Copper radical oxidase (PLEOSDRAFT_1038306) in Pleurotus ostreatus [A0A067NLH2]

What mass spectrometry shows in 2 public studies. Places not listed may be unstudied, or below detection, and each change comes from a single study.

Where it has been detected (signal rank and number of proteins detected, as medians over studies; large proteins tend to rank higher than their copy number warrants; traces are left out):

- cultured cells | #940 of 3500 (2 studies, 620 to 1300)

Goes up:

- Pleurotus ostreatus mycelium grown in submerged culture; xylose only vs glucose only as carbon source: 9× (n=2)
- Pleurotus ostreatus mycelium grown in submerged culture; 70% glucose/30% xylose vs glucose only as carbon source: 1.5× (n=2)
- Pleurotus ostreatus mycelium grown in submerged culture; 30% glucose/70% xylose vs glucose only as carbon source: 1.9× (n=2)